**DDX47 – ATP-dependent RNA helicase, Sus scrofa**

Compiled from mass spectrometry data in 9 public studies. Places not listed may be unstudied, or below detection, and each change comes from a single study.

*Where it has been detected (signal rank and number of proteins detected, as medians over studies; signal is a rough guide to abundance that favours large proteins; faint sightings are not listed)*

• pancreatic ductal organoids — no. 2500 of 8300 (1 study)
• IPEC-J2 cells — no. 1300 of 2000 (1 study)
• IPEC-J2 cells (Sus scrofa with Salmonella enterica) — no. 1400 of 2100 (1 study)
• granulosa cells — no. 2500 of 4300 (1 study)
• pancreas — no. 3500 of 6500 (2 studies, 3300 to 3800)
• pituitary gland — no. 3700 of 6400 (1 study)
• longissimus dorsi muscle — no. 3300 of 5100 (1 study)
• anterior pituitary cells — no. 3800 of 6400 (1 study)
• lung — no. 4300 of 6100 (1 study)

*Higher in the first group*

• 6 months vs 0 months old, large-body Lijiang pigs, in longissimus dorsi muscle of large-body Lijiang pigs: 2.1-fold (n=3)